## Kidney versus liver: crosslinked nuclear lysate proteins in mouse at ZT10 (1 to 525 of 2100)

Kidney and liver were collected from C57BL/6N mice at ZT10, late in the light phase. Tissues were crosslinked with formaldehyde, and nuclei were isolated, lysed and sonicated. This material was the input for chromatin immunoprecipitation of the circadian transcription factors CLOCK and BMAL1.

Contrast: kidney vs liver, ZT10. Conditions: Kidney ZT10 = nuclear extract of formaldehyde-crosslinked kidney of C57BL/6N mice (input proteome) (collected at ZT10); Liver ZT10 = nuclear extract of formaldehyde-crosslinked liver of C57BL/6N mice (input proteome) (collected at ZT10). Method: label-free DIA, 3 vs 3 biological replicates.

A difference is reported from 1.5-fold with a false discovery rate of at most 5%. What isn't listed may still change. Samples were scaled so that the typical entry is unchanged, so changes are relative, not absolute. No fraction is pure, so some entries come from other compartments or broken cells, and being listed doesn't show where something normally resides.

Of 6670 proteins tested, 1110 were higher and 990 lower in “Kidney ZT10” than in “Liver ZT10”.

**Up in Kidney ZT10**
Acsm2 [290×, 3/3 agree]
Vil1 [250×, 3/3 agree]
Hao2 [170×, 3/3 agree]
Gatm [110×, 3/3 agree]
Oxct1 [79×, 3/3 agree]
Ldhb [77×, 3/3 agree]
Dpep1 [77×, 3/3 agree]
Acss1 [43×, 3/3 agree]
Slc3a1 [31×, 3/3 agree]
Gls [30×, 3/3 agree]
Ezr [27×, 3/3 agree]
Alpl [26×, 3/3 agree]
Ndrg1 [24×, 3/3 agree]
Dmtn [24×, 3/3 agree]
Mpv17l [21×, 3/3 agree]
Bdh2 [20×, 3/3 agree]
Epb41l3 [20×, 3/3 agree]
Abcg2 [20×, 3/3 agree]
Hk1 [19×, 3/3 agree]
Gmpr [19×, 3/3 agree]
Gpx3 [19×, 3/3 agree]
Pdlim2 [19×, 3/3 agree]
Lyz2 [18×, 3/3 agree]
Bcat2 [17×, 3/3 agree]
Tbc1d1 [17×, 3/3 agree]
Nat8f3 [17×, 3/3 agree]
Arhgap27 [17×, 3/3 agree]
Renbp [17×, 3/3 agree]
Pfkp [17×, 3/3 agree]
Atp6v0c [16×, 3/3 agree]
Cryl1 [16×, 3/3 agree]
Pls1 [15×, 3/3 agree]
Ca5b [15×, 3/3 agree]
Glb1l [15×, 3/3 agree]
Scamp2 [15×, 3/3 agree]
Gm11992 [15×, 3/3 agree]
Aadat [15×, 3/3 agree]
Itga6 [15×, 3/3 agree]
Atp6v1a [15×, 3/3 agree]
Slc4a4 [14×, 3/3 agree]
Dab2 [14×, 3/3 agree]
Epb41l1 [13×, 3/3 agree]
Fabp4 [13×, 3/3 agree]
Ank2 [13×, 3/3 agree]
Atp6v1d [13×, 3/3 agree]
Gsta2 [12×, 3/3 agree]
Agps [12×, 3/3 agree]
Neu1 [12×, 3/3 agree]
Akr1b7 [12×, 3/3 agree]
Col15a1 [12×, 3/3 agree]
Mme [12×, 3/3 agree]
Atp6v1h [11×, 3/3 agree]
Xpnpep1 [11×, 3/3 agree]
Cryzl2 [11×, 3/3 agree]
Nudt19 [11×, 3/3 agree]
Myo7b [11×, 3/3 agree]
Ugt1a7 [10×, 3/3 agree]
Retn [10×, 3/3 agree]
Akr1b1 [10×, 3/3 agree]
Atpif1 [10×, 3/3 agree]
Dnajc12 [10×, 3/3 agree]
Napsa [10×, 3/3 agree]
Fut8 [9.8×, 3/3 agree]
Atp6v1f [9.5×, 3/3 agree]
Uap1l1 [9.5×, 3/3 agree]
Acot9 [9.5×, 3/3 agree]
Cda [9.4×, 3/3 agree]
Krt7 [9.1×, 3/3 agree]
Hsd3b4 [9.1×, 3/3 agree]
Tes [9×, 3/3 agree]
Arfip2 [8.9×, 3/3 agree]
Slc3a2 [8.9×, 3/3 agree]
Susd2 [8.9×, 3/3 agree]
Akr1b10 [8.7×, 3/3 agree]
Lyplal1 [8.7×, 3/3 agree]
Atp1b1 [8.7×, 3/3 agree]
Nceh1 [8.3×, 3/3 agree]
Capg [8.2×, 3/3 agree]
Acox3 [8.1×, 3/3 agree]
Them6 [8×, 3/3 agree]
Atp6v1e1 [8×, 3/3 agree]
Hspa12a [7.9×, 3/3 agree]
Cnnm4 [7.9×, 3/3 agree]
Cyp2s1 [7.9×, 3/3 agree]
Ank3 [7.8×, 3/3 agree]
P33monox [7.8×, 3/3 agree]
Cryab [7.8×, 3/3 agree]
Slc22a8 [7.7×, 3/3 agree]
Cpt1b [7.6×, 3/3 agree]
Eps8 [7.6×, 3/3 agree]
Itga3 [7.5×, 3/3 agree]
Csrp2 [7.4×, 3/3 agree]
Pip4k2c [7.4×, 3/3 agree]
Usp2 [7.4×, 3/3 agree]
Atp6v1b2 [7.3×, 3/3 agree]
Atp6v0a4 [7.3×, 3/3 agree]
Nqo1 [7.3×, 3/3 agree]
Lad1 [7.2×, 3/3 agree]
Nipsnap2 [7.1×, 3/3 agree]
Atp23 [7.1×, 3/3 agree]
Atp6v0d1 [7.1×, 3/3 agree]
Gstm5 [7×, 3/3 agree]
Papss1 [7×, 3/3 agree]
Clic1 [7×, 3/3 agree]
Mpp7 [7×, 3/3 agree]
Plin1 [6.9×, 3/3 agree]
Npl [6.9×, 3/3 agree]
Atp1a1 [6.8×, 3/3 agree]
Klc2 [6.7×, 3/3 agree]
Sun1 [6.7×, 3/3 agree]
Sdr39u1 [6.6×, 3/3 agree]
Ckmt1 [6.6×, 3/3 agree]
Palm [6.6×, 3/3 agree]
Agrn [6.5×, 3/3 agree]
Pkm [6.5×, 3/3 agree]
Klc3 [6.4×, 3/3 agree]
Stx7 [6.4×, 3/3 agree]
Uchl1 [6.4×, 3/3 agree]
Atp6v1c1 [6.4×, 3/3 agree]
Pgam2 [6.3×, 3/3 agree]
Podxl [6.3×, 3/3 agree]
Cma1 [6.2×, 3/3 agree]
Gsta5 [6.2×, 3/3 agree]
Pard3b [6.2×, 3/3 agree]
Pxmp4 [6.1×, 3/3 agree]
Ehd4 [6.1×, 3/3 agree]
Stk39 [6.1×, 3/3 agree]
Sdhd [6×, 3/3 agree]
H2ac21 [6×, 3/3 agree]
Myo6 [5.9×, 3/3 agree]
Anpep [5.9×, 3/3 agree]

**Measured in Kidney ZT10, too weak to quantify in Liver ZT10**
Akr1c21 [3/3 replicates]
Cdh16 [3/3 replicates]
Calb1 [3/3 replicates]
Nccrp1 [3/3 replicates]
Slc5a2 [3/3 replicates]
Cltrn [3/3 replicates]
Mep1a [3/3 replicates]
Amn [3/3 replicates]
Ggt1 [3/3 replicates]
Gipc2 [3/3 replicates]
Slc12a3 [3/3 replicates]
Atp6v1b1 [3/3 replicates]
Miox [3/3 replicates]
Hsd11b2 [3/3 replicates]
Scin [3/3 replicates]
Fxyd2 [3/3 replicates]
Ren1 [3/3 replicates]
Erbb2 [3/3 replicates]
Pdk3 [3/3 replicates]
Slc22a12 [3/3 replicates]
Mettl7a2 [3/3 replicates]
Ush1c [3/3 replicates]
Egf [3/3 replicates]
Slc6a18 [3/3 replicates]
Pdzk1ip1 [3/3 replicates]
Myo15b [3/3 replicates]
Atp6v1c2 [3/3 replicates]
Aif1l [3/3 replicates]
Bsnd [3/3 replicates]
Ap1m2 [3/3 replicates]
S100g [3/3 replicates]
Stx3 [3/3 replicates]
Asb9 [3/3 replicates]
Me3 [3/3 replicates]
Aqp4 [3/3 replicates]
Nat8 [3/3 replicates]
Folr1 [3/3 replicates]
Atp11a [3/3 replicates]
Them7 [3/3 replicates]
Misp [3/3 replicates]
Chpt1 [3/3 replicates]
Ppm1h [3/3 replicates]
P4ha2 [3/3 replicates]
Arhgap24 [3/3 replicates]
Plxdc2 [3/3 replicates]
Gpm6a [3/3 replicates]
Nbea [3/3 replicates]
Lrrc1 [3/3 replicates]
Slc5a8 [3/3 replicates]
Nox4 [3/3 replicates]
Gcnt1 [3/3 replicates]
Tacstd2 [3/3 replicates]
Sfrp1 [3/3 replicates]
Folh1 [3/3 replicates]
Slc5a12 [3/3 replicates]
Cgref1 [3/3 replicates]
Slc13a3 [3/3 replicates]
Sh3tc1 [3/3 replicates]
Cyfip2 [3/3 replicates]
Kcnj16 [3/3 replicates]
Pfn2 [3/3 replicates]
Nphs2 [3/3 replicates]
Rap1gap [3/3 replicates]
Rapgef3 [3/3 replicates]
Smoc2 [3/3 replicates]
Sytl4 [3/3 replicates]
Timp3 [3/3 replicates]
Ptpn13 [3/3 replicates]
Ca12 [3/3 replicates]
Kcnj1 [3/3 replicates]
Sh3pxd2b [3/3 replicates]
Clcnkb [3/3 replicates]
Slc5a11 [3/3 replicates]
Ppp1r1a [3/3 replicates]
Slc6a20b [3/3 replicates]
Kif12 [3/3 replicates]
Emx1 [3/3 replicates]
Cpm [3/3 replicates]
Plau [3/3 replicates]
Zfp185 [3/3 replicates]
Enah [3/3 replicates]
Fmnl1 [3/3 replicates]
Baz2a [3/3 replicates]
Umod [3/3 replicates]
Itih5 [3/3 replicates]
Nebl [3/3 replicates]
Cwh43 [3/3 replicates]
Muc1 [3/3 replicates]
Slc12a6 [3/3 replicates]
Tmem72 [3/3 replicates]
Tmigd1 [3/3 replicates]
Myo5a [3/3 replicates]
P3h2 [3/3 replicates]
Pax8 [3/3 replicates]
Gnai1 [3/3 replicates]
Baiap2l2 [3/3 replicates]
Slc26a4 [3/3 replicates]
Enpp3 [3/3 replicates]
Rai1 [3/3 replicates]
Prr15l [3/3 replicates]
Bspry [3/3 replicates]
Sh3gl2 [3/3 replicates]
Hnf1b [3/3 replicates]
Ccdc92 [3/3 replicates]
Lrrk2 [3/3 replicates]
Plscr2 [3/3 replicates]
Vdr [3/3 replicates]
Rhpn1 [3/3 replicates]
Sema4d [3/3 replicates]
Cadm4 [3/3 replicates]
Phlpp2 [3/3 replicates]
Rogdi [3/3 replicates]
Slc25a35 [3/3 replicates]
Rab11fip4 [3/3 replicates]
Pkp3 [3/3 replicates]
Upk1a [3/3 replicates]
Slc22a13 [3/3 replicates]
Tbc1d22b [3/3 replicates]
Dync2i1 [3/3 replicates]
Gykl1 [3/3 replicates]
Efhd1 [3/3 replicates]
Npnt [3/3 replicates]
Epcam [3/3 replicates]
Wls [3/3 replicates]
Wdr72 [3/3 replicates]
Pak1 [3/3 replicates]
Kcnj10 [3/3 replicates]
Plekha1 [3/3 replicates]
Kcnab2 [3/3 replicates]
Nphs1 [3/3 replicates]
Sorl1 [3/3 replicates]
Nhs [3/3 replicates]

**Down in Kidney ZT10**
Cyp2c69 [2000×, 2/2 agree]
Gnmt [840×, 3/3 agree]
Uox [550×, 3/3 agree]
Arg1 [510×, 2/2 agree]
Cyp2c54 [450×, 2/2 agree]
Cyp2c29 [440×, 2/2 agree]
Cps1 [430×, 3/3 agree]
Mat1a [390×, 3/3 agree]
Otc [380×, 3/3 agree]
Bhmt [330×, 3/3 agree]
Cyp1a2 [290×, 2/2 agree]
Fabp1 [240×, 3/3 agree]
Agmat [230×, 3/3 agree]
Hmgcs2 [200×, 3/3 agree]
Gulo [110×, 2/2 agree]
Cyp2d10 [100×, 3/3 agree]
Sult1a1 [91×, 3/3 agree]
Ugt2b17 [90×, 3/3 agree]
Cyp2a12 [69×, 3/3 agree]
Ttpa [69×, 3/3 agree]
Gm4952 [63×, 3/3 agree]
Aldh1b1 [58×, 3/3 agree]
Slc27a5 [57×, 3/3 agree]
Cyp2e1 [55×, 3/3 agree]
Ugt1a1 [54×, 3/3 agree]
Ces1 [53×, 3/3 agree]
Hsd17b2 [53×, 3/3 agree]
Amdhd1 [48×, 3/3 agree]
Nnmt [47×, 3/3 agree]
Aldh1a1 [45×, 3/3 agree]
Cdo1 [42×, 3/3 agree]
Cyp2c23 [41×, 3/3 agree]
Ugt2b36 [39×, 2/2 agree]
Sec14l2 [36×, 3/3 agree]
Fdps [35×, 3/3 agree]
Ndrg2 [33×, 3/3 agree]
Acat3 [33×, 3/3 agree]
Apoa5 [33×, 3/3 agree]
Baat [32×, 3/3 agree]
Etnppl [28×, 3/3 agree]
Eppk1 [24×, 3/3 agree]
Krt8 [24×, 3/3 agree]
Amy2a5 [24×, 3/3 agree]
Aldh1a2 [24×, 2/2 agree]
Pon1 [23×, 3/3 agree]
Pfkfb1 [23×, 2/2 agree]
Maob [23×, 3/3 agree]
Mgst1 [23×, 3/3 agree]
Iigp1 [21×, 3/3 agree]
Gjb1 [21×, 3/3 agree]
Hpd [21×, 3/3 agree]
Adh1 [20×, 3/3 agree]
Reep6 [20×, 3/3 agree]
Pygl [20×, 3/3 agree]
Stbd1 [20×, 3/3 agree]
Gsta3 [20×, 3/3 agree]
Ces3a [19×, 3/3 agree]
Fdft1 [19×, 3/3 agree]
Sult1b1 [18×, 2/2 agree]
Krt18 [18×, 3/3 agree]
Cyp27a1 [18×, 3/3 agree]
Nudt7 [18×, 3/3 agree]
Aldh1a7 [17×, 3/3 agree]
Hpgd [16×, 3/3 agree]
Dpys [16×, 3/3 agree]
Slc38a3 [16×, 3/3 agree]
Rnase1 [15×, 3/3 agree]
Bag3 [15×, 3/3 agree]
Aspg [15×, 3/3 agree]
Lgals9 [15×, 3/3 agree]
Fmo5 [14×, 3/3 agree]
Cyp2a5 [14×, 3/3 agree]
Naaladl2 [14×, 2/2 agree]
Rmdn2 [14×, 3/3 agree]
Sc5d [14×, 3/3 agree]
Gpt [13×, 3/3 agree]
Pnlip [13×, 3/3 agree]
Agl [12×, 3/3 agree]
Thrsp [12×, 3/3 agree]
Pbld2 [12×, 2/2 agree]
Fabp5 [12×, 3/3 agree]
Ttc36 [12×, 3/3 agree]
Dtx3l [12×, 3/3 agree]
Ifi47 [11×, 3/3 agree]
Egfr [11×, 3/3 agree]
Acsm3 [11×, 3/3 agree]
Hsd3b7 [11×, 3/3 agree]
Cyp4f14 [11×, 3/3 agree]
Pklr [11×, 3/3 agree]
Mrc1 [11×, 2/2 agree]
Phkg2 [11×, 3/3 agree]
Ugt2b34 [11×, 3/3 agree]
Cyp2d22 [11×, 3/3 agree]
Cyp39a1 [11×, 3/3 agree]
Apob [11×, 3/3 agree]
Sult5a1 [10×, 3/3 agree]
Ca8 [10×, 3/3 agree]
Pid1 [10×, 2/2 agree]
Gys2 [9.9×, 3/3 agree]
Acsl5 [9.8×, 3/3 agree]
Gpt2 [9.7×, 3/3 agree]
Dsg2 [9.7×, 3/3 agree]
Pdia5 [9.6×, 3/3 agree]
Cyp2d9 [9.6×, 3/3 agree]
Ifi35 [9.6×, 3/3 agree]
Akr1c13 [9.5×, 3/3 agree]
Jchain [9.4×, 2/2 agree]
Ca3 [9.3×, 3/3 agree]
Palmd [9.1×, 3/3 agree]
Adk [9×, 3/3 agree]
Ido2 [9×, 3/3 agree]
Aox3 [8.8×, 3/3 agree]
Gsdmd [8.7×, 3/3 agree]
Prph [8.6×, 3/3 agree]
Gne [8.4×, 3/3 agree]
Gamt [8.4×, 3/3 agree]
Gstm7 [8.2×, 3/3 agree]
1600014C10Rik [8.1×, 2/2 agree]
Haao [8.1×, 3/3 agree]
Cyb5r3 [8.1×, 3/3 agree]
Upb1 [8×, 3/3 agree]
Fkbp11 [8×, 3/3 agree]
Mttp [7.9×, 3/3 agree]
Pgrmc1 [7.7×, 3/3 agree]
Inmt [7.7×, 3/3 agree]
Glul [7.5×, 3/3 agree]
Nmi [7.5×, 3/3 agree]
Smoc1 [7.5×, 2/2 agree]
Dbi [7.5×, 3/3 agree]
Pctp [7.5×, 3/3 agree]
Ca5a [7.4×, 3/3 agree]

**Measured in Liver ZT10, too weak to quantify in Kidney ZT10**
Cyp2c37 [3/3 replicates]
Asgr1 [3/3 replicates]
Sds [3/3 replicates]
Gckr [3/3 replicates]
Cyp2c38 [3/3 replicates]
Cyp2c50 [3/3 replicates]
Cyp2b9 [3/3 replicates]
Sult2a8 [3/3 replicates]
Cyp2c70 [3/3 replicates]
Agxt [3/3 replicates]
Hal [3/3 replicates]
Sec14l4 [3/3 replicates]
Asgr2 [3/3 replicates]
Urad [3/3 replicates]
Hao1 [3/3 replicates]
Cyp2c68 [3/3 replicates]
Gck [3/3 replicates]
Sult3a1 [3/3 replicates]
Mtarc1 [3/3 replicates]
Ckmt2 [3/3 replicates]
Cyp2c67 [3/3 replicates]
Myl11 [3/3 replicates]
Ctrb1 [3/3 replicates]
Cyp2c55 [3/3 replicates]
Hsd17b6 [3/3 replicates]
Ugt1a9 [3/3 replicates]
Gstm3 [3/3 replicates]
Adh4 [3/3 replicates]
Cyp3a13 [3/3 replicates]
Bbox1 [3/3 replicates]
Clec4f [3/3 replicates]
Abca6 [3/3 replicates]
Hspb6 [3/3 replicates]
Gch1 [3/3 replicates]
Pik3ap1 [3/3 replicates]
Cyp3a44 [3/3 replicates]
Igha [3/3 replicates]
Cyp8b1 [3/3 replicates]
Gchfr [3/3 replicates]
Tnnc2 [3/3 replicates]
Tdo2 [3/3 replicates]
Soat2 [3/3 replicates]
Ldlr [3/3 replicates]
Ugt2b37 [3/3 replicates]
Cyp4f15 [3/3 replicates]
Sdc1 [3/3 replicates]
Cd1d1 [3/3 replicates]
Lgals2 [3/3 replicates]
Casq1 [3/3 replicates]
Gimd1 [3/3 replicates]
Nags [3/3 replicates]
Prss3b [3/3 replicates]
Aox1 [3/3 replicates]
Steap4 [3/3 replicates]
Abcg8 [3/3 replicates]
Tnni2 [3/3 replicates]
Rdh16f1 [3/3 replicates]
Cyp2b13 [3/3 replicates]
Akr1c20 [3/3 replicates]
Glt1d1 [3/3 replicates]
Tlcd2 [3/3 replicates]
Tnnt3 [3/3 replicates]
Ugt2b35 [3/3 replicates]
Gm4756 [3/3 replicates]
Tymp [3/3 replicates]
Slc7a2 [3/3 replicates]
Etnk2 [3/3 replicates]
Slco1a4 [3/3 replicates]
Clec4g [3/3 replicates]
Angptl3 [3/3 replicates]
Pir [3/3 replicates]
Selenbp2 [3/3 replicates]
Pla2g12b [3/3 replicates]
Foxa2 [3/3 replicates]
Tat [3/3 replicates]
Cpb1 [3/3 replicates]
Ugt1a6b [3/3 replicates]
Hp [3/3 replicates]
Stab2 [3/3 replicates]
Gstp3 [3/3 replicates]
Iigp1c [3/3 replicates]
Fcgr2 [3/3 replicates]
Ablim3 [3/3 replicates]
Slc1a2 [3/3 replicates]
Foxa1 [3/3 replicates]
Slc39a14 [3/3 replicates]
Bche [3/3 replicates]
Scarb1 [3/3 replicates]
Hsd3b5 [3/3 replicates]
Tmcc1 [3/3 replicates]
Cela1 [3/3 replicates]
Dsc2 [3/3 replicates]
Cyp2a22 [3/3 replicates]
Abhd15 [3/3 replicates]
Ctrl [3/3 replicates]
Shroom1 [3/3 replicates]
Slc10a1 [3/3 replicates]
Epm2a [3/3 replicates]
Rap1a [3/3 replicates]
Tiam2 [3/3 replicates]
Tsc22d3 [3/3 replicates]
St3gal1 [3/3 replicates]
Pnliprp1 [3/3 replicates]
Gltpd2 [3/3 replicates]
Uncharacterized protein C2orf72 homolog (Q9CYS6) [3/3 replicates]
Plin5 [3/3 replicates]
Phlda1 [3/3 replicates]
Vsig4 [3/3 replicates]
Sh2d3c [3/3 replicates]
Ube2b [3/3 replicates]
Tmtc1 [3/3 replicates]
Cyp3a25 [3/3 replicates]
Psmb9 [3/3 replicates]
Cd68 [3/3 replicates]
Ankrd2 [3/3 replicates]
Cyp7a1 [3/3 replicates]
N4bp2l1 [3/3 replicates]
Siglec1 [3/3 replicates]
Srebf1 [3/3 replicates]
Rnf141 [3/3 replicates]
Tapbpl [3/3 replicates]
Myh2 [3/3 replicates]
Myl2 [3/3 replicates]
Ero1b [3/3 replicates]
Arhgef26 [3/3 replicates]
Serpina10 [3/3 replicates]
Apom [3/3 replicates]
St6gal1 [3/3 replicates]
Zbp1 [3/3 replicates]
Arhgef37 [3/3 replicates]
Proz [3/3 replicates]

Kidney is marked by transporters and enzymes of the nephron, including the glucose cotransporter SGLT2 (Slc5a2), the thiazide-sensitive NCC (Slc12a3), inositol oxygenase and kidney-type glutaminase. Liver carries Cyp2c enzymes, urea-cycle enzymes and glycine N-methyltransferase. One liver sample at this time appears to differ somewhat from the others.